== Protein SLFN14 (SLFN14), Homo sapiens ==

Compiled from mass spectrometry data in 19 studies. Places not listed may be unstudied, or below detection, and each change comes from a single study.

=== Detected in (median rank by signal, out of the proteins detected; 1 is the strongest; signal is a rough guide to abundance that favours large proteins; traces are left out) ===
• platelets [no. 950 of 3300 (6 studies, 380 to 1800)]
• blood [no. 1000 of 3400 (1 study)]
• blood platelets [no. 990 of 2600 (4 studies, 570 to 1300)]
• reticulocytes [no. 720 of 1200 (1 study)]
• bone marrow reticulocytes [no. 980 of 1700 (1 study)]
• peripheral blood mononuclear cells [no. 2200 of 6500 (2 studies, 1900 to 2600)]
• SK-N-BE(2) cells (Homo sapiens with Human alphaherpesvirus 3) [no. 3200 of 5600 (1 study)]
• occipital artery [no. 2900 of 4200 (1 study)]
• induced pluripotent stem cells [no. 4000 of 7800 (1 study)]
• induced neurons [no. 4300 of 7600 (1 study)]

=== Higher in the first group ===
• FACS-sorted erythroid cells from in vitro differentiation of human CD34+ hematopoietic stem and progenitor cells; polychromatophilic stage vs late basophilic stage: 2.7x (n=4)

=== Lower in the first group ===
• human iPSC-derived cells carrying doxycycline-inducible NGN2, cultured feeder-free; day 14 of neuronal induction vs undifferentiated iPSCs: 1.7x (n=3)
• human MIA PaCa-2 pancreatic cancer cells; JPH203 vs untreated: 1.4x (n=3)